# T-cell leukemia/lymphoma protein 1A (Tcl1a), Mus musculus [P56280]

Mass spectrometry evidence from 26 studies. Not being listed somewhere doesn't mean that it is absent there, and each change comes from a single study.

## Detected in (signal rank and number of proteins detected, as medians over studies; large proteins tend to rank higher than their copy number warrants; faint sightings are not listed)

* oocytes and preimplantation embryos | rank 19 of 2600 (1 study)
* 2-cell embryo | rank 260 of 1800 (2 studies, 250 to 270)
* MII oocytes | rank 490 of 5200 (3 studies, 470 to 930)
* late 2-cell embryo | rank 580 of 5200 (2 studies, 350 to 800)
* late 1-cell embryo | rank 720 of 5200 (2 studies, 450 to 980)
* 1-cell embryo | rank 450 of 2000 (2 studies, 390 to 510)
* metaphase II oocytes | rank 420 of 1600 (1 study)
* 8-cell embryo | rank 570 of 1900 (4 studies, 390 to 1100)
* 4-cell embryo | rank 570 of 1700 (4 studies, 340 to 860)
* pluripotent stem cells | rank 1200 of 7000 (1 study)
* morula | rank 990 of 2400 (4 studies, 560 to 1300)
* oocytes | rank 1700 of 3800 (4 studies, 340 to 2500)
* blastocyst | rank 2500 of 4000 (2 studies, 1400 to 3600)
* CGR8 cells | rank 3200 of 6000 (1 study)
* embryonic stem cells | rank 3300 of 6200 (12 studies, middle half 2900 to 3700)
* gastruloids | rank 3000 of 5000 (1 study)
* spermatogonia | rank 4200 of 7300 (1 study)

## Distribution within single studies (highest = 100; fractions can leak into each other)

* 2-cell embryo 100, metaphase II oocytes 59, 8-cell embryo 50, morula 44, down to blastocyst 8
* late 2-cell embryo 100, 4-cell embryo 95, MII oocytes 89, late 1-cell embryo 77, down to blastocyst 15

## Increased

* untreated culture for 12 h vs 0 h [cultured early preimplantation embryos of mice]: 1.9x (n=2)
* postnatal day 15 vs day 10 [oocytes isolated from mouse ovaries]: 2.4x (n=6)

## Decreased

* cycloheximide (12 h) vs untreated (12 h) [cultured early preimplantation embryos of mice]: 1.6x (n=2)
* 24 h of epiblast-like cell induction vs untreated [mouse embryonic stem cells (E14TG2a) differentiated towards epiblast-like cells]: 3.1x (n=4)
* 48 h of epiblast-like cell induction vs untreated [mouse embryonic stem cells (E14TG2a) differentiated towards epiblast-like cells]: 12x (n=4)
* 72 h of epiblast-like cell induction vs untreated [mouse embryonic stem cells (E14TG2a) differentiated towards epiblast-like cells]: quantified only in 0 min (n=4)
* serum/LIF steady state vs 2iL ground state [mouse E14Tg2a embryonic stem cells]: 4.6x (n=3)
* epiblast-like stem cells (72 h) vs 2iL ground state [mouse E14Tg2a embryonic stem cells]: quantified only in 2iL ground state (n=3)
* 2iL to serum/LIF for 3 days vs 2iL [mouse E14Tg2a embryonic stem cells]: quantified only in 2iL ground state (n=3)
* 2iL to serum/LIF for 7 days vs 2iL [mouse E14Tg2a embryonic stem cells]: 5x (n=3)
* XO vs XX wild type [female 1.8 XX mouse embryonic stem cells]: 2.3x (n=6)
* epiblast-like cells (48 h differentiation) vs naive embryonic stem cells, both wild type [epiblast-like cells differentiated for 48 h from mouse J1 embryonic stem cells vs naive mouse J1 embryonic stem cells cultured in 2i/LIF]: 25x (n=3)
* 48 h vs 0 h [mouse embryonic stem cell-derived gastruloids]: quantified only in 0 h (n=3)
* 72 h vs 0 h [mouse embryonic stem cell-derived gastruloids]: quantified only in 0 h (n=3)
* 96 h vs 0 h [mouse embryonic stem cell-derived gastruloids]: quantified only in 0 h (n=3)
* 120 h vs 0 h [mouse embryonic stem cell-derived gastruloids]: quantified only in 0 h (n=3)